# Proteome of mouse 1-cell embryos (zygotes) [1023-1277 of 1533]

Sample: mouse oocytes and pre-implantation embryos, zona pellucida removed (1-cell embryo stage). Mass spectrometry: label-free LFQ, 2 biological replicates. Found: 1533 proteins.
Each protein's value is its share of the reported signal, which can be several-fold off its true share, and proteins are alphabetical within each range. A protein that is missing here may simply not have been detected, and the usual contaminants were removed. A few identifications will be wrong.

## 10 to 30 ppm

| gene name | name |
| --- | --- |
| Aaas | Aladin |
| Abcd3 | ATP-binding cassette sub-family D member 3 |
| Acot13 | Acyl-coenzyme A thioesterase 13 |
| Aimp2 | Aminoacyl tRNA synthase complex-interacting multifunctional protein 2 |
| Akap1 | A-kinase anchor protein 1, mitochondrial |
| Aktip | AKT-interacting protein |
| Aldh16a1 | Aldehyde dehydrogenase family 16 member A1 |
| Amacr | Alpha-methylacyl-CoA racemase |
| Amdhd2 | N-acetylglucosamine-6-phosphate deacetylase |
| Ankfy1 | Rabankyrin-5 |
| Ano10 | Anoctamin-10 |
| Ap2a1 | AP-2 complex subunit alpha-1 |
| Ap2s1 | AP-2 complex subunit sigma |
| Arhgap12 | Rho GTPase-activating protein 12 |
| Asz1 | Ankyrin repeat, SAM and basic leucine zipper domain-containing protein 1 |
| Atox1 | Copper transport protein ATOX1 |
| Atp1b3 | Sodium/potassium-transporting ATPase subunit beta-3 |
| Atp5if1 | ATPase inhibitor, mitochondrial |
| Atp6v1d | V-type proton ATPase subunit D |
| Atp6v1f | V-type proton ATPase subunit F |
| Atxn2l | Ataxin-2-like protein |
| Aurkc | Aurora kinase C |
| Bcap29 | B-cell receptor-associated protein 29 |
| Bcap31 | B-cell receptor-associated protein 31 |
| Bin2 | Bridging integrator 2 |
| Blmh | Bleomycin hydrolase |
| Brox | BRO1 domain-containing protein BROX |
| Bub3 | Mitotic checkpoint protein BUB3 |
| Bzw1 | eIF5-mimic protein 2 |
| C2cd5 | C2 domain-containing protein 5 |
| Cacfd1 | Calcium channel flower homolog |
| Capn1 | Calpain-1 catalytic subunit |
| Cars1 | Cysteine--tRNA ligase, cytoplasmic |
| Cast | Calpastatin |
| Cbx1 | Chromobox protein homolog 1 |
| Ccdc117 | Coiled-coil domain-containing protein 117 |
| Cdh1 | Cadherin-1 |
| Cdk5rap2 | CDK5 regulatory subunit-associated protein 2 |
| Cds1 | Phosphatidate cytidylyltransferase 1 |
| Chek1 | Serine/threonine-protein kinase Chk1 |
| Chmp2a | Charged multivesicular body protein 2a |
| Chmp4b | Charged multivesicular body protein 4b |
| Cip2a | Protein CIP2A |
| Cnn3 | Calponin-3 |
| Cnot9 | CCR4-NOT transcription complex subunit 9 |
| Cox5b | Cytochrome c oxidase subunit 5B, mitochondrial |
| Cox6b1 | Cytochrome c oxidase subunit 6B1 |
| Cpne1 | Copine-1 |
| Csnk2a2 | Casein kinase II subunit alpha' |
| Csnk2b | Casein kinase II subunit beta |
| Dctn1 | Dynactin subunit 1 |
| Degs1 | Sphingolipid delta(4)-desaturase DES1 |
| Depdc7 | DEP domain-containing protein 7 |
| Dhrs1 | Dehydrogenase/reductase SDR family member 1 |
| Diras2 | GTP-binding protein Di-Ras2 |
| Dlgap4 | Disks large-associated protein 4 |
| Dlgap5 | Disks large-associated protein 5 |
| Dnajb1 | DnaJ homolog subfamily B member 1 |
| Dnajc11 | DnaJ homolog subfamily C member 11 |
| Dnajc9 | DnaJ homolog subfamily C member 9 |
| Dop1b | Protein DOP1B |
| Dpp3 | Dipeptidyl peptidase 3 |
| Dync1i2 | Cytoplasmic dynein 1 intermediate chain 2 |
| Echdc3 | Enoyl-CoA hydratase domain-containing protein 3, mitochondrial |
| Eefsec | Selenocysteine-specific elongation factor |
| Eftud2 | 116 kDa U5 small nuclear ribonucleoprotein component |
| Eif2a | Eukaryotic translation initiation factor 2A |
| Eif3b | Eukaryotic translation initiation factor 3 subunit B |
| Eif3c | Eukaryotic translation initiation factor 3 subunit C |
| Eif3f | Eukaryotic translation initiation factor 3 subunit F |
| Eif4a2 | Eukaryotic initiation factor 4A-II |
| Eif4a3 | Eukaryotic initiation factor 4A-III |
| Eif4b | Eukaryotic translation initiation factor 4B |
| Eif4e | Eukaryotic translation initiation factor 4E |
| Entpd6 | Ectonucleoside triphosphate diphosphohydrolase 6 |
| Erlin2/Erlin1 | Erlin-2 |
| Ern1 | Serine/threonine-protein kinase/endoribonuclease IRE1 |
| Exoc1 | Exocyst complex component 1 |
| Fam107b | Protein FAM107B |
| Farsa | Phenylalanine--tRNA ligase alpha subunit |
| Farsb | Phenylalanine--tRNA ligase beta subunit |
| Fhip1a | FHF complex subunit HOOK-interacting protein 1A |
| Fip1l1 | Pre-mRNA 3'-end-processing factor FIP1 |
| Fubp1 | Far upstream element-binding protein 1 |
| Fxr2 | RNA-binding protein FXR2 |
| Gdi1 | Rab GDP dissociation inhibitor alpha |
| Get4 | Golgi to ER traffic protein 4 homolog |
| Gfus | GDP-L-fucose synthase |
| Glod4 | Glyoxalase domain-containing protein 4 |
| Gmfb | Glia maturation factor beta |
| Gnas | Guanine nucleotide-binding protein G(s) subunit alpha isoforms short |
| Gng12 | Guanine nucleotide-binding protein G(I)/G(S)/G(O) subunit gamma-12 |
| Gorasp2 | Golgi reassembly-stacking protein 2 |
| Gstk1 | Glutathione S-transferase kappa 1 |
| H1.8 | Histone H1.8 |
| H2ac20/Hist2h2aa1 | Histone H2A type 2-C |
| Hacd3 | Very-long-chain (3R)-3-hydroxyacyl-CoA dehydratase 3 |
| Hdac6 | Protein deacetylase HDAC6 |
| Hikeshi | Protein Hikeshi |
| Hnrnpab | Heterogeneous nuclear ribonucleoprotein A/B |
| Hras/Kras | GTPase HRas |
| Hspa1a/Hspa1b | Heat shock 70 kDa protein 1A |
| Hspa1l | Heat shock 70 kDa protein 1-like |
| Hspa2 | Heat shock-related 70 kDa protein 2 |
| Iah1 | Isoamyl acetate-hydrolyzing esterase 1 homolog |
| Isca1 | Iron-sulfur cluster assembly 1 homolog, mitochondrial |
| Iscu | Iron-sulfur cluster assembly enzyme ISCU |
| Kgd4 | Alpha-ketoglutarate dehydrogenase component 4 |
| Kif2a | Kinesin-like protein KIF2A |
| Kpna7 | Importin subunit alpha-8 |
| Lactb | Serine beta-lactamase-like protein LACTB, mitochondrial |
| Lamtor5 | Ragulator complex protein LAMTOR5 |
| Lrrc57 | Leucine-rich repeat-containing protein 57 |
| Magoh/Magohb | Protein mago nashi homolog |
| Man2c1 | Alpha-mannosidase 2C1 |
| Mcm4 | DNA replication licensing factor MCM4 |
| Med30 | Mediator of RNA polymerase II transcription subunit 30 |
| Mff | Mitochondrial fission factor |
| Mfn1 | Mitofusin-1 |
| Mindy3 | Ubiquitin carboxyl-terminal hydrolase MINDY-3 |
| Msh2 | DNA mismatch repair protein Msh2 |
| Mtarc2 | Mitochondrial amidoxime reducing component 2 |
| Mtfr2 | Mitochondrial fission regulator 2 |
| Mthfd2 | Bifunctional methylenetetrahydrofolate dehydrogenase/cyclohydrolase, mitochondrial |
| Mycbp | c-Myc-binding protein |
| Mydgf | Myeloid-derived growth factor |
| Naa30 | N-alpha-acetyltransferase 30 |
| Naalad2 | N-acetylated-alpha-linked acidic dipeptidase 2 |
| Nans | N-acetylneuraminate-9-phosphate synthase |
| Naxd | ATP-dependent (S)-NAD(P)H-hydrate dehydratase |
| Nde1/Ndel1 | Nuclear distribution protein nudE homolog 1 |
| Ndufa10 | NADH dehydrogenase [ubiquinone] 1 alpha subcomplex subunit 10, mitochondrial |
| Ndufa12 | NADH dehydrogenase [ubiquinone] 1 alpha subcomplex subunit 12 |
| Ndufa8 | NADH dehydrogenase [ubiquinone] 1 alpha subcomplex subunit 8 |
| Ndufs1 | NADH-ubiquinone oxidoreductase 75 kDa subunit, mitochondrial |
| Ndufv1 | NADH dehydrogenase [ubiquinone] flavoprotein 1, mitochondrial |
| Nif3l1 | NIF3-like protein 1 |
| Nit2 | Omega-amidase NIT2 |
| Nono | Non-POU domain-containing octamer-binding protein |
| Nopchap1 | NOP protein chaperone 1 |
| Nrbp1 | Nuclear receptor-binding protein |
| Nub1 | NEDD8 ultimate buster 1 |
| Nup107 | Nuclear pore complex protein Nup107 |
| Nup133 | Nuclear pore complex protein Nup133 |
| Oog2 | Oogenesin-2 |
| Oog3 | Oogenesin-3 |
| Os9 | Protein OS-9 |
| Osbp | Oxysterol-binding protein 1 |
| Pabpn1l | Embryonic polyadenylate-binding protein 2 |
| Pafah1b2 | Platelet-activating factor acetylhydrolase IB subunit alpha2 |
| Parp12 | Protein mono-ADP-ribosyltransferase PARP12 |
| Patl2 | Protein PAT1 homolog 2 |
| Pcyox1 | Prenylcysteine oxidase 1 |
| Pdcd6 | Programmed cell death protein 6 |
| Pdhx | Pyruvate dehydrogenase protein X component, mitochondrial |
| Phf5a | PHD finger-like domain-containing protein 5A |
| Pitpna | Phosphatidylinositol transfer protein alpha isoform |
| Plat | Tissue-type plasminogen activator |
| Ppih | Peptidyl-prolyl cis-trans isomerase H |
| Ppp1r10 | Serine/threonine-protein phosphatase 1 regulatory subunit 10 |
| Ppp2r5c | Serine/threonine-protein phosphatase 2A 56 kDa regulatory subunit gamma isoform |
| Ppp4r1 | Serine/threonine-protein phosphatase 4 regulatory subunit 1 |
| Ppp6c | Serine/threonine-protein phosphatase 6 catalytic subunit |
| Prkcd | Protein kinase C delta type |
| Prpf8 | Pre-mRNA-processing-splicing factor 8 |
| Psmd10 | 26S proteasome non-ATPase regulatory subunit 10 |
| Psmd14 | 26S proteasome non-ATPase regulatory subunit 14 |
| Pter | N-acetyltaurine hydrolase |
| Ptpa | Serine/threonine-protein phosphatase 2A activator |
| Ptpn18 | Tyrosine-protein phosphatase non-receptor type 18 |
| Ptrhd1 | Putative peptidyl-tRNA hydrolase PTRHD1 |
| Q91V76 | Ester hydrolase C11orf54 homolog |
| Rab9a | Ras-related protein Rab-9A |
| Rabggta | Geranylgeranyl transferase type-2 subunit alpha |
| Rad51 | DNA repair protein RAD51 homolog 1 |
| Reep2 | Receptor expression-enhancing protein 2 |
| Rheb | GTP-binding protein Rheb |
| Rhot2 | Mitochondrial Rho GTPase 2 |
| Rnf14 | E3 ubiquitin-protein ligase RNF14 |
| Rpa2 | Replication protein A 32 kDa subunit |
| Rpa3 | Replication protein A 14 kDa subunit |
| Rpl13a | Large ribosomal subunit protein uL13 |
| Rpl17 | Large ribosomal subunit protein uL22 |
| Rpl18 | Large ribosomal subunit protein eL18 |
| Rpl19 | Large ribosomal subunit protein eL19 |
| Rpl21 | Large ribosomal subunit protein eL21 |
| Rpl37a | Large ribosomal subunit protein eL43 |
| Rpl7 | Large ribosomal subunit protein uL30 |
| Rpl7a | Large ribosomal subunit protein eL8 |
| Rplp1 | Large ribosomal subunit protein P1 |
| Rps23 | Small ribosomal subunit protein uS12 |
| Rps24 | Small ribosomal subunit protein eS24 |
| Rps6 | Small ribosomal subunit protein eS6 |
| Samhd1 | Deoxynucleoside triphosphate triphosphohydrolase SAMHD1 |
| Sap30 | Histone deacetylase complex subunit SAP30 |
| Scamp1 | Secretory carrier-associated membrane protein 1 |
| Scamp2 | Secretory carrier-associated membrane protein 2 |
| Scamp3 | Secretory carrier-associated membrane protein 3 |
| Sec23a | Protein transport protein Sec23A |
| Sec61a1 | Protein transport protein Sec61 subunit alpha isoform 1 |
| Selenof | Selenoprotein F |
| Sf3b1 | Splicing factor 3B subunit 1 |
| Sf3b3 | Splicing factor 3B subunit 3 |
| Sfpq | Splicing factor, proline- and glutamine-rich |
| Sfr1 | Swi5-dependent recombination DNA repair protein 1 homolog |
| Sgta | Small glutamine-rich tetratricopeptide repeat-containing protein alpha |
| Sil1 | Nucleotide exchange factor SIL1 |
| Sin3a | Paired amphipathic helix protein Sin3a |
| Skic8 | Superkiller complex protein 8 |
| Slc25a10 | Mitochondrial dicarboxylate carrier |
| Slc3a2 | Amino acid transporter heavy chain SLC3A2 |
| Smarca5 | SWI/SNF-related matrix-associated actin-dependent regulator of chromatin subfamily A member 5 |
| Snrpd1 | Small nuclear ribonucleoprotein Sm D1 |
| Snrpd2 | Small nuclear ribonucleoprotein Sm D2 |
| Snrpd3 | Small nuclear ribonucleoprotein Sm D3 |
| Spcs3 | Signal peptidase complex subunit 3 |
| Srsf7 | Serine/arginine-rich splicing factor 7 |
| Ssbp1 | Single-stranded DNA-binding protein, mitochondrial |
| Ssr4 | Translocon-associated protein subunit delta |
| Stbd1 | Starch-binding domain-containing protein 1 |
| Stt3b | Dolichyl-diphosphooligosaccharide--protein glycosyltransferase subunit STT3B |
| Stub1 | E3 ubiquitin-protein ligase CHIP |
| Stx17 | Syntaxin-17 |
| Stx8 | Syntaxin-8 |
| Suclg1 | Succinate--CoA ligase [ADP/GDP-forming] subunit alpha, mitochondrial |
| Syncrip | Heterogeneous nuclear ribonucleoprotein Q |
| Syngr3 | Synaptogyrin-3 |
| Synj1 | Synaptojanin-1 |
| Tax1bp1 | Tax1-binding protein 1 homolog |
| Tbcb | Tubulin-folding cofactor B |
| Tcl1b1 | Protein TCL1B1 |
| Tfb1m | Dimethyladenosine transferase 1, mitochondrial |
| Tfrc | Transferrin receptor protein 1 |
| Timm50 | Mitochondrial import inner membrane translocase subunit TIM50 |
| Tm9sf4 | Transmembrane 9 superfamily member 4 |
| Tmed3 | Transmembrane emp24 domain-containing protein 3 |
| Tra2b | Transformer-2 protein homolog beta |
| Trappc6b | Trafficking protein particle complex subunit 6B |
| Tsfm | Elongation factor Ts, mitochondrial |
| Twf1 | Twinfilin-1 |
| Txndc12 | Thioredoxin domain-containing protein 12 |
| Txndc17 | Thioredoxin domain-containing protein 17 |
| Ube2o | (E3-independent) E2 ubiquitin-conjugating enzyme UBE2O |
| Ube2z | Ubiquitin-conjugating enzyme E2 Z |
| Ube3a | Ubiquitin-protein ligase E3A |
| Ubxn4 | UBX domain-containing protein 4 |
| Uqcc1 | Ubiquinol-cytochrome c reductase complex assembly factor 1 |
| Uqcrq | Cytochrome b-c1 complex subunit 8 |
| Usp30 | Ubiquitin carboxyl-terminal hydrolase 30 |
| Vamp4 | Vesicle-associated membrane protein 4 |
| Vapb | Vesicle-associated membrane protein-associated protein B |
| Vps4a | Vacuolar protein sorting-associated protein 4A |
| Vti1b | Vesicle transport through interaction with t-SNAREs homolog 1B |
| Wnk2 | Serine/threonine-protein kinase WNK2 |
| Zwilch | Protein zwilch homolog |